== AER – NADPH-dependent oxidoreductase 2-alkenal reductase, Arabidopsis thaliana [Q39172] ==

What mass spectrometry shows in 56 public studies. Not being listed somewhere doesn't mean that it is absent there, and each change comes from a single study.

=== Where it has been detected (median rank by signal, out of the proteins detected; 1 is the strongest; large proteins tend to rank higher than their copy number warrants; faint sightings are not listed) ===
cell suspension culture; no. 240 of 4800 (1 study)
cultured cells; no. 220 of 3100 (2 studies, 200 to 240)
dry seed; no. 220 of 2800 (1 study)
seed; no. 180 of 1400 (3 studies, 170 to 280)
seedling (Arabidopsis thaliana with Actinacidiphila bryophytorum); no. 420 of 2400 (1 study)
seedling (Arabidopsis thaliana with Actinacidiphila cocklensis); no. 440 of 2400 (1 study)
seedling; no. 650 of 3800 (19 studies, middle half 540 to 780)
leaf; no. 570 of 2500 (13 studies, middle half 400 to 840)
whole plant; no. 780 of 4600 (5 studies, 380 to 3400)
rosette; no. 740 of 2500 (3 studies, 590 to 2800)
shoot; no. 1000 of 4100 (6 studies, 180 to 1300)
leaf epidermis (Arabidopsis thaliana with Fusarium graminearum); no. 1600 of 3600 (1 study)
leaf epidermis; no. 1900 of 3700 (1 study)
root; no. 2200 of 4500 (3 studies, 1500 to 5100)

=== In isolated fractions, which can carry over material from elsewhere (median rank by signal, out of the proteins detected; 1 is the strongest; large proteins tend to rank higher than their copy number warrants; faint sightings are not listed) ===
cell suspension culture, soluble fraction; no. 100 of 6000 (1 study)
seed, monosomes; no. 370 of 6300 (1 study)
seed, polysomes; no. 390 of 5300 (1 study)
leaf, apoplastic fluid; no. 290 of 1300 (1 study)
hypocotyl, cytosol; no. 530 of 2900 (1 study)
leaf, ammonium sulfate fraction; no. 360 of 1300 (1 study)

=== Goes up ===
proUBQ10::sfGFP-MfnG (OMY-producing) vs wild type — roots of 14-day-old Arabidopsis thaliana seedlings grown on MS Gelzan plates — 2.6× (n=3)
Cvi-0 vs Col-0, imbibed seeds, monosomal fraction — seeds of Arabidopsis thaliana accession Cvi-0 vs seeds of Arabidopsis thaliana accession Col-0 — 4.5× (n=3)
Cvi-0 vs Col-0, imbibed seeds, polysomal fraction — seeds of Arabidopsis thaliana accession Cvi-0 vs seeds of Arabidopsis thaliana accession Col-0 — 3.7× (n=3)
24 h white light vs 0 h (etiolated) — whole seedlings of Arabidopsis thaliana Col-0 grown 3 days in the dark — 1.7× (n=3)
48 h white light vs 0 h (etiolated) — whole seedlings of Arabidopsis thaliana Col-0 grown 3 days in the dark — 2× (n=3)
72 h white light vs 0 h (etiolated) — whole seedlings of Arabidopsis thaliana Col-0 grown 3 days in the dark — 1.9× (n=3)
96 h white light vs 0 h (etiolated) — whole seedlings of Arabidopsis thaliana Col-0 grown 3 days in the dark — 1.8× (n=3)
carbon starvation vs control with carbon, in atg5 knockout — Arabidopsis thaliana plants — 1.6× (n=4)
carbon starvation vs control with carbon, in atg7 knockout — Arabidopsis thaliana plants — 1.5× (n=4)
carbon starvation vs control with carbon, in atg8 nine-gene mutant — Arabidopsis thaliana plants — 1.8× (n=4)

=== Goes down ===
48 h vs 26 h after imbibition — seeds of Arabidopsis thaliana Col-0 — 2.3× (n=3)
72 h vs 48 h after imbibition — seeds of Arabidopsis thaliana Col-0 — 1.7× (n=3)